**AP1S1 – AP complex subunit sigma, Canis lupus**

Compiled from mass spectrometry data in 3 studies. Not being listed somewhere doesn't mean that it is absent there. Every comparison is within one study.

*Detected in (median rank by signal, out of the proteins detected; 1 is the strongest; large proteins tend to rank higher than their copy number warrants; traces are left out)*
mammary tumor	#1400 of 2000 (1 study)
endothelial colony-forming cells	#3000 of 7200 (1 study)

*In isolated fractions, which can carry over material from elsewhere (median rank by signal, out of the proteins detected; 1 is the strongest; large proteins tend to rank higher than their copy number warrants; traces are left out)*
cecum, mucus	#820 of 2700 (1 study)
proximal colon, mucus	#890 of 3200 (1 study)
distal colon, mucus	#1000 of 3600 (1 study)